MARCKS (Uncharacterized protein) in Canis lupus

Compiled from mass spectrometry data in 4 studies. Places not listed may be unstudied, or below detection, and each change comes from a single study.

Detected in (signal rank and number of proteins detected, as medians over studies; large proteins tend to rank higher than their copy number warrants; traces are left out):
• mammary tumor | rank 300 of 2000 (1 study)
• endothelial colony-forming cells | rank 690 of 7200 (1 study)
• cerebrospinal fluid | rank 430 of 1000 (1 study)

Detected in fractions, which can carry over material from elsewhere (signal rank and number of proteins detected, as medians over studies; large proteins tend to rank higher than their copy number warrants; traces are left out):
• cerebrospinal fluid, extracellular vesicles | rank 170 of 1300 (1 study)
• dog uterine stromal cells, extracellular vesicles | rank 460 of 2200 (1 study)

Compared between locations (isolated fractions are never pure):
• SEC fraction 3 (EV-enriched) vs intact CSF, in pooled cerebrospinal fluid from dogs: 8.3x higher (n=3)
• SEC fraction 3 vs SEC fraction 4, in pooled cerebrospinal fluid from dogs: 25x higher (n=3)
• SEC fraction 3 vs SEC fraction 5, in pooled cerebrospinal fluid from dogs: 23x higher (n=3)